== Proteins of the duodenum in juvenile female rhesus macaques (1 to 133 of 5875) ==

Duodenum from young female rhesus macaques was lysed whole and measured by label-free data-independent acquisition mass spectrometry, as part of a multi-tissue aging survey. The duodenal wall combines absorptive and secretory epithelium with smooth muscle layers.

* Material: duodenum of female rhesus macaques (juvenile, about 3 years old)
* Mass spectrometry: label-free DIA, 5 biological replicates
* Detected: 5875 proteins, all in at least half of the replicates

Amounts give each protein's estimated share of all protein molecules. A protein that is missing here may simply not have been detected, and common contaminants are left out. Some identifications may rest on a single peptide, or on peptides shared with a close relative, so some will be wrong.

{"Rank": 1, "Gene or accession": "ACTG1", "Protein id": "F6TII3", "Description": "Actin, cytoplasmic 1", "Amount (%)": 9.9}
{"Rank": 2, "Gene or accession": "H2AFX", "Protein id": "H9FTN1", "Description": "Histone H2A", "Amount (%)": 4.1}
{"Rank": 3, "Gene or accession": "A0A1D5R3S0", "Protein id": "A0A1D5R3S0", "Description": "", "Amount (%)": 3.4}
{"Rank": 4, "Gene or accession": "ACTA2", "Protein id": "F7HJJ8", "Description": "Actin, cytoplasmic 1", "Amount (%)": 3.3}
{"Rank": 5, "Gene or accession": "H2BC10", "Protein id": "A0A1D5RH28", "Description": "Histone H2B", "Amount (%)": 3.1}
{"Rank": 6, "Gene or accession": "HBB", "Protein id": "F7AV81", "Description": "Hemoglobin subunit epsilon 1", "Amount (%)": 2.8}
{"Rank": 7, "Gene or accession": "EGK_15803", "Protein id": "G7MT40", "Description": "Albumin", "Amount (%)": 2.1}
{"Rank": 8, "Gene or accession": "A0A1D5R944", "Protein id": "A0A1D5R944", "Description": "", "Amount (%)": 1.9}
{"Rank": 9, "Gene or accession": "F7B0Z5", "Protein id": "F7B0Z5", "Description": "", "Amount (%)": 1.5}
{"Rank": 10, "Gene or accession": "GAPDH", "Protein id": "I2CWU4", "Description": "Glyceraldehyde-3-phosphate dehydrogenase", "Amount (%)": 0.97}
{"Rank": 11, "Gene or accession": "TPM1", "Protein id": "F7GV61", "Description": "Tropomyosin 1", "Amount (%)": 0.96}
{"Rank": 12, "Gene or accession": "DES", "Protein id": "F7ERR2", "Description": "Desmin", "Amount (%)": 0.95}
{"Rank": 13, "Gene or accession": "KRT8", "Protein id": "F6U9A3", "Description": "Keratin, type II cytoskeletal 8", "Amount (%)": 0.89}
{"Rank": 14, "Gene or accession": "EEF1A1", "Protein id": "F7AW94", "Description": "Elongation factor 1-alpha", "Amount (%)": 0.81}
{"Rank": 15, "Gene or accession": "EGK_14544", "Protein id": "G7MR21", "Description": "Histone H1d", "Amount (%)": 0.81}
{"Rank": 16, "Gene or accession": "GSTA3", "Protein id": "F6WQV2", "Description": "Glutathione S-transferase", "Amount (%)": 0.78}
{"Rank": 17, "Gene or accession": "TAGLN", "Protein id": "F6WXC6", "Description": "Transgelin", "Amount (%)": 0.77}
{"Rank": 18, "Gene or accession": "COL1A2", "Protein id": "H9Z2D1", "Description": "Collagen alpha-2(I) chain", "Amount (%)": 0.75}
{"Rank": 19, "Gene or accession": "GLNC1", "Protein id": "A0A1K0FU77", "Description": "Globin C1", "Amount (%)": 0.72}
{"Rank": 20, "Gene or accession": "PFN1", "Protein id": "F7H2A5", "Description": "Profilin", "Amount (%)": 0.67}
{"Rank": 21, "Gene or accession": "MYL6", "Protein id": "F7HNE5", "Description": "Myosin light chain 6", "Amount (%)": 0.66}
{"Rank": 22, "Gene or accession": "G7NEW8", "Protein id": "G7NEW8", "Description": "", "Amount (%)": 0.56}
{"Rank": 23, "Gene or accession": "MYH11", "Protein id": "A0A1D5R6W0", "Description": "Myosin-11", "Amount (%)": 0.56}
{"Rank": 24, "Gene or accession": "VIM", "Protein id": "G7N1N6", "Description": "Vimentin", "Amount (%)": 0.51}
{"Rank": 25, "Gene or accession": "TPM2", "Protein id": "F7GSX6", "Description": "Tropomyosin 2", "Amount (%)": 0.5}
{"Rank": 26, "Gene or accession": "FLNA", "Protein id": "I2CYJ1", "Description": "Filamin-A isoform 1", "Amount (%)": 0.46}
{"Rank": 27, "Gene or accession": "AGR2", "Protein id": "F7HNR1", "Description": "Anterior gradient 2, protein disulphide isomerase family member", "Amount (%)": 0.44}
{"Rank": 28, "Gene or accession": "ATP5F1A", "Protein id": "A0A1D5QD91", "Description": "ATP synthase subunit alpha", "Amount (%)": 0.42}
{"Rank": 29, "Gene or accession": "AKR1B10", "Protein id": "H9Z1Q8", "Description": "Aldo-keto reductase family 1 member B10", "Amount (%)": 0.4}
{"Rank": 30, "Gene or accession": "H9Z595", "Protein id": "H9Z595", "Description": "", "Amount (%)": 0.39}
{"Rank": 31, "Gene or accession": "ATP5F1B", "Protein id": "F6SIE0", "Description": "ATP synthase subunit beta", "Amount (%)": 0.39}
{"Rank": 32, "Gene or accession": "HSPA8", "Protein id": "F6RLH5", "Description": "Heat shock cognate 71 kDa protein", "Amount (%)": 0.36}
{"Rank": 33, "Gene or accession": "EGK_01542", "Protein id": "G7MEA5", "Description": "Heat shock 70 kDa protein 6", "Amount (%)": 0.35}
{"Rank": 34, "Gene or accession": "HSP90AB1", "Protein id": "F7GST0", "Description": "Heat shock protein 90 alpha family class B member 1", "Amount (%)": 0.33}
{"Rank": 35, "Gene or accession": "MYLK", "Protein id": "H9F768", "Description": "Myosin light chain kinase, smooth muscle", "Amount (%)": 0.33}
{"Rank": 36, "Gene or accession": "AKR1D1", "Protein id": "A0A1D5RJH1", "Description": "Aldo-keto reductase family 1 member D1", "Amount (%)": 0.33}
{"Rank": 37, "Gene or accession": "GSTP1", "Protein id": "H9Z845", "Description": "Glutathione S-transferase", "Amount (%)": 0.32}
{"Rank": 38, "Gene or accession": "ALDH1A1", "Protein id": "F6YY71", "Description": "aldehyde dehydrogenase (NAD(+))", "Amount (%)": 0.32}
{"Rank": 39, "Gene or accession": "TXN", "Protein id": "F6RHG3", "Description": "Thioredoxin", "Amount (%)": 0.31}
{"Rank": 40, "Gene or accession": "CNN1", "Protein id": "G7NL83", "Description": "Calponin", "Amount (%)": 0.31}
{"Rank": 41, "Gene or accession": "MYL9", "Protein id": "G7N4X7", "Description": "Myosin light chain 9", "Amount (%)": 0.31}
{"Rank": 42, "Gene or accession": "KRT19", "Protein id": "F7A635", "Description": "Keratin, type I cytoskeletal 19", "Amount (%)": 0.29}
{"Rank": 43, "Gene or accession": "PKM2", "Protein id": "I0FSN6", "Description": "Pyruvate kinase", "Amount (%)": 0.29}
{"Rank": 44, "Gene or accession": "F6RL33", "Protein id": "F6RL33", "Description": "Ig-like domain-containing protein", "Amount (%)": 0.28}
{"Rank": 45, "Gene or accession": "TPI1", "Protein id": "H9ZD06", "Description": "Triosephosphate isomerase", "Amount (%)": 0.28}
{"Rank": 46, "Gene or accession": "F7EZT6", "Protein id": "F7EZT6", "Description": "", "Amount (%)": 0.28}
{"Rank": 47, "Gene or accession": "A0A1D5RC92", "Protein id": "A0A1D5RC92", "Description": "", "Amount (%)": 0.27}
{"Rank": 48, "Gene or accession": "ENO1", "Protein id": "I0FL72", "Description": "phosphopyruvate hydratase", "Amount (%)": 0.27}
{"Rank": 49, "Gene or accession": "FABP1", "Protein id": "G7NAK6", "Description": "Fatty acid-binding protein, liver", "Amount (%)": 0.27}
{"Rank": 50, "Gene or accession": "MYL12A", "Protein id": "F6RFU8", "Description": "Myosin light chain 12B", "Amount (%)": 0.27}
{"Rank": 51, "Gene or accession": "F6Y4T3", "Protein id": "F6Y4T3", "Description": "", "Amount (%)": 0.26}
{"Rank": 52, "Gene or accession": "SLC25A43", "Protein id": "F7GUA1", "Description": "Solute carrier family 25 member 43", "Amount (%)": 0.26}
{"Rank": 53, "Gene or accession": "H9H2V9", "Protein id": "H9H2V9", "Description": "Ig-like domain-containing protein", "Amount (%)": 0.26}
{"Rank": 54, "Gene or accession": "CFL1", "Protein id": "A0A1D5QNJ4", "Description": "Cofilin 1", "Amount (%)": 0.24}
{"Rank": 55, "Gene or accession": "A0A1D5QCX5", "Protein id": "A0A1D5QCX5", "Description": "", "Amount (%)": 0.24}
{"Rank": 56, "Gene or accession": "A0A1D5QYU3", "Protein id": "A0A1D5QYU3", "Description": "", "Amount (%)": 0.24}
{"Rank": 57, "Gene or accession": "CASP2", "Protein id": "G7MN58", "Description": "Caspase-2", "Amount (%)": 0.23}
{"Rank": 58, "Gene or accession": "PRDX1", "Protein id": "G7MGP8", "Description": "Peroxiredoxin-1", "Amount (%)": 0.22}
{"Rank": 59, "Gene or accession": "A0A1D5Q9B4", "Protein id": "A0A1D5Q9B4", "Description": "", "Amount (%)": 0.22}
{"Rank": 60, "Gene or accession": "AKR1C1", "Protein id": "H9FQN9", "Description": "Aldo-keto reductase family 1 member C1", "Amount (%)": 0.22}
{"Rank": 61, "Gene or accession": "LDHB", "Protein id": "F7HQ10", "Description": "L-lactate dehydrogenase", "Amount (%)": 0.22}
{"Rank": 62, "Gene or accession": "SOD1", "Protein id": "H9FMP4", "Description": "Superoxide dismutase [Cu-Zn]", "Amount (%)": 0.21}
{"Rank": 63, "Gene or accession": "PDIA3", "Protein id": "F6W4X0", "Description": "Protein disulfide-isomerase", "Amount (%)": 0.2}
{"Rank": 64, "Gene or accession": "EGK_05375", "Protein id": "G7NA62", "Description": "Malate dehydrogenase", "Amount (%)": 0.2}
{"Rank": 65, "Gene or accession": "H1-5", "Protein id": "G7MR94", "Description": "H1.5 linker histone, cluster member", "Amount (%)": 0.2}
{"Rank": 66, "Gene or accession": "PEBP1", "Protein id": "F5CI18", "Description": "Phosphatidylethanolamine-binding protein 1", "Amount (%)": 0.19}
{"Rank": 67, "Gene or accession": "LOC714001", "Protein id": "F6TWY4", "Description": "Histone H2B", "Amount (%)": 0.19}
{"Rank": 68, "Gene or accession": "EGK_02692", "Protein id": "G7N310", "Description": "Actin-depolymerizing factor", "Amount (%)": 0.19}
{"Rank": 69, "Gene or accession": "MDH2", "Protein id": "G7MNY8", "Description": "Malate dehydrogenase", "Amount (%)": 0.19}
{"Rank": 70, "Gene or accession": "EGK_18107", "Protein id": "G7MXF9", "Description": "Bromodomain adjacent to zinc finger domain protein 1A", "Amount (%)": 0.19}
{"Rank": 71, "Gene or accession": "F7HJ40", "Protein id": "F7HJ40", "Description": "", "Amount (%)": 0.18}
{"Rank": 72, "Gene or accession": "HSPD1", "Protein id": "H9FTU5", "Description": "60 kDa heat shock protein, mitochondrial", "Amount (%)": 0.18}
{"Rank": 73, "Gene or accession": "COL6A2", "Protein id": "F6XD59", "Description": "Collagen alpha-2(VI) chain", "Amount (%)": 0.18}
{"Rank": 74, "Gene or accession": "TRIMCyp", "Protein id": "G9MAP5", "Description": "Peptidyl-prolyl cis-trans isomerase A", "Amount (%)": 0.18}
{"Rank": 75, "Gene or accession": "EGK_07808", "Protein id": "G7NGD7", "Description": "IF rod domain-containing protein", "Amount (%)": 0.18}
{"Rank": 76, "Gene or accession": "A0A1D5QPJ7", "Protein id": "A0A1D5QPJ7", "Description": "", "Amount (%)": 0.17}
{"Rank": 77, "Gene or accession": "A0A1D5R9W7", "Protein id": "A0A1D5R9W7", "Description": "", "Amount (%)": 0.17}
{"Rank": 78, "Gene or accession": "P4HB", "Protein id": "H9FV20", "Description": "Protein disulfide-isomerase", "Amount (%)": 0.17}
{"Rank": 79, "Gene or accession": "DCN", "Protein id": "F6PRM5", "Description": "Decorin", "Amount (%)": 0.17}
{"Rank": 80, "Gene or accession": "CKMT1A", "Protein id": "H9F1L5", "Description": "Creatine kinase U-type, mitochondrial", "Amount (%)": 0.16}
{"Rank": 81, "Gene or accession": "HSPA5", "Protein id": "F7C3R1", "Description": "Endoplasmic reticulum chaperone BIP", "Amount (%)": 0.16}
{"Rank": 82, "Gene or accession": "F7GMK4", "Protein id": "F7GMK4", "Description": "Ig-like domain-containing protein", "Amount (%)": 0.16}
{"Rank": 83, "Gene or accession": "S100A6", "Protein id": "F7DI51", "Description": "Protein S100", "Amount (%)": 0.16}
{"Rank": 84, "Gene or accession": "RBP2", "Protein id": "F6VER9", "Description": "Retinol binding protein 2", "Amount (%)": 0.16}
{"Rank": 85, "Gene or accession": "EEF2", "Protein id": "A0A1D5QQX5", "Description": "Elongation factor 2", "Amount (%)": 0.15}
{"Rank": 86, "Gene or accession": "EGK_13841", "Protein id": "G7MLM6", "Description": "Heterogeneous nuclear ribonucleoproteins A2/B1", "Amount (%)": 0.15}
{"Rank": 87, "Gene or accession": "CALR", "Protein id": "G7NLC3", "Description": "Calreticulin", "Amount (%)": 0.15}
{"Rank": 88, "Gene or accession": "GSTM5", "Protein id": "H9EYF5", "Description": "Glutathione S-transferase", "Amount (%)": 0.15}
{"Rank": 89, "Gene or accession": "F7H4H9", "Protein id": "F7H4H9", "Description": "", "Amount (%)": 0.15}
{"Rank": 90, "Gene or accession": "COX5A", "Protein id": "G7MYC6", "Description": "Cytochrome c oxidase subunit 5A, mitochondrial", "Amount (%)": 0.15}
{"Rank": 91, "Gene or accession": "TRAP1", "Protein id": "F7EHQ6", "Description": "Heat shock protein 75 kDa, mitochondrial", "Amount (%)": 0.15}
{"Rank": 92, "Gene or accession": "KRT18", "Protein id": "F6VBK4", "Description": "Keratin 18", "Amount (%)": 0.15}
{"Rank": 93, "Gene or accession": "A0A1D5QP80", "Protein id": "A0A1D5QP80", "Description": "", "Amount (%)": 0.15}
{"Rank": 94, "Gene or accession": "LUM", "Protein id": "F6PRP0", "Description": "Lumican", "Amount (%)": 0.14}
{"Rank": 95, "Gene or accession": "F6U045", "Protein id": "F6U045", "Description": "", "Amount (%)": 0.14}
{"Rank": 96, "Gene or accession": "A0A1D5QAJ7", "Protein id": "A0A1D5QAJ7", "Description": "", "Amount (%)": 0.14}
{"Rank": 97, "Gene or accession": "A0A1D5QZP3", "Protein id": "A0A1D5QZP3", "Description": "", "Amount (%)": 0.14}
{"Rank": 98, "Gene or accession": "EGK_18625", "Protein id": "G7MWV9", "Description": "Ig-like domain-containing protein", "Amount (%)": 0.14}
{"Rank": 99, "Gene or accession": "NME2", "Protein id": "F7H6X2", "Description": "Nucleoside diphosphate kinase", "Amount (%)": 0.14}
{"Rank": 100, "Gene or accession": "F7GMW9", "Protein id": "F7GMW9", "Description": "", "Amount (%)": 0.13}
{"Rank": 101, "Gene or accession": "F6SYJ3", "Protein id": "F6SYJ3", "Description": "", "Amount (%)": 0.13}
{"Rank": 102, "Gene or accession": "PRDX2", "Protein id": "G7NLB5", "Description": "Peroxiredoxin-2", "Amount (%)": 0.13}
{"Rank": 103, "Gene or accession": "F7B0T9", "Protein id": "F7B0T9", "Description": "", "Amount (%)": 0.13}
{"Rank": 104, "Gene or accession": "COL6A3", "Protein id": "F7AG99", "Description": "Collagen alpha-3(VI) chain", "Amount (%)": 0.13}
{"Rank": 105, "Gene or accession": "ATP1A2", "Protein id": "A0A1D5R1L9", "Description": "Sodium/potassium-transporting ATPase subunit alpha", "Amount (%)": 0.13}
{"Rank": 106, "Gene or accession": "MT-CO2", "Protein id": "P98038", "Description": "Cytochrome c oxidase subunit 2", "Amount (%)": 0.13}
{"Rank": 107, "Gene or accession": "EGK_13158", "Protein id": "G7MMF4", "Description": "Collagen alpha-1(VI) chain", "Amount (%)": 0.12}
{"Rank": 108, "Gene or accession": "A0A1D5R3A7", "Protein id": "A0A1D5R3A7", "Description": "", "Amount (%)": 0.12}
{"Rank": 109, "Gene or accession": "STK11", "Protein id": "F7ERL9", "Description": "ATP synthase F(1) complex subunit delta, mitochondrial", "Amount (%)": 0.12}
{"Rank": 110, "Gene or accession": "HSPB1", "Protein id": "F6XTF7", "Description": "Heat shock protein beta-1", "Amount (%)": 0.12}
{"Rank": 111, "Gene or accession": "ANXA5", "Protein id": "A0A1D5Q264", "Description": "Annexin", "Amount (%)": 0.12}
{"Rank": 112, "Gene or accession": "H2AC21", "Protein id": "F7HSJ5", "Description": "Histone H2A", "Amount (%)": 0.11}
{"Rank": 113, "Gene or accession": "RPS3", "Protein id": "F7A782", "Description": "Small ribosomal subunit protein uS3", "Amount (%)": 0.11}
{"Rank": 114, "Gene or accession": "RAB15", "Protein id": "A0A1D5QFG1", "Description": "Ras-related protein Rab-15", "Amount (%)": 0.11}
{"Rank": 115, "Gene or accession": "A0A1D5Q4D3", "Protein id": "A0A1D5Q4D3", "Description": "", "Amount (%)": 0.11}
{"Rank": 116, "Gene or accession": "TF", "Protein id": "F7DHR8", "Description": "Serotransferrin", "Amount (%)": 0.11}
{"Rank": 117, "Gene or accession": "F1D885", "Protein id": "F1D885", "Description": "Anti-quaternary epitope monoclonal antibody heavy chain", "Amount (%)": 0.11}
{"Rank": 118, "Gene or accession": "H9ERY2", "Protein id": "H9ERY2", "Description": "", "Amount (%)": 0.11}
{"Rank": 119, "Gene or accession": "PPIB", "Protein id": "F7HFK5", "Description": "Peptidyl-prolyl cis-trans isomerase", "Amount (%)": 0.11}
{"Rank": 120, "Gene or accession": "CS", "Protein id": "G7N7C4", "Description": "Citrate synthase", "Amount (%)": 0.11}
{"Rank": 121, "Gene or accession": "EGK_00311", "Protein id": "G7MHC1", "Description": "NADP-dependent oxidoreductase domain-containing protein", "Amount (%)": 0.11}
{"Rank": 122, "Gene or accession": "OGN", "Protein id": "F6TE11", "Description": "Mimecan", "Amount (%)": 0.11}
{"Rank": 123, "Gene or accession": "VCL", "Protein id": "F7F2A5", "Description": "Vinculin", "Amount (%)": 0.11}
{"Rank": 124, "Gene or accession": "OAT", "Protein id": "F7BGE6", "Description": "Ornithine aminotransferase", "Amount (%)": 0.11}
{"Rank": 125, "Gene or accession": "AKR1C4", "Protein id": "F7C4H0", "Description": "Aldo-keto reductase family 1, member C2", "Amount (%)": 0.11}
{"Rank": 126, "Gene or accession": "AHNAK", "Protein id": "F6S2X3", "Description": "AHNAK nucleoprotein", "Amount (%)": 0.11}
{"Rank": 127, "Gene or accession": "ALDH2", "Protein id": "F6USB4", "Description": "aldehyde dehydrogenase (NAD(+))", "Amount (%)": 0.11}
{"Rank": 128, "Gene or accession": "F1D888", "Protein id": "F1D888", "Description": "Anti-quaternary epitope monoclonal antibody light chain", "Amount (%)": 0.1}
{"Rank": 129, "Gene or accession": "CAT", "Protein id": "G7NDL6", "Description": "Catalase", "Amount (%)": 0.1}
{"Rank": 130, "Gene or accession": "PCBP1", "Protein id": "G7NA92", "Description": "Poly(rC)-binding protein 1", "Amount (%)": 0.1}
{"Rank": 131, "Gene or accession": "LGALS4", "Protein id": "F6XH16", "Description": "Galectin", "Amount (%)": 0.1}
{"Rank": 132, "Gene or accession": "PRDX3", "Protein id": "A0A1D5Q4H6", "Description": "Thioredoxin-dependent peroxide reductase, mitochondrial", "Amount (%)": 0.1}
{"Rank": 133, "Gene or accession": "A0A1D5QQZ2", "Protein id": "A0A1D5QQZ2", "Description": "", "Amount (%)": 0.1}

Alongside smooth muscle proteins and histones, the epithelium is represented by keratins 8 and 19, liver-type fatty acid-binding protein, the mucus-cell protein AGR2, and detoxifying enzymes such as glutathione S-transferases and AKR1B10.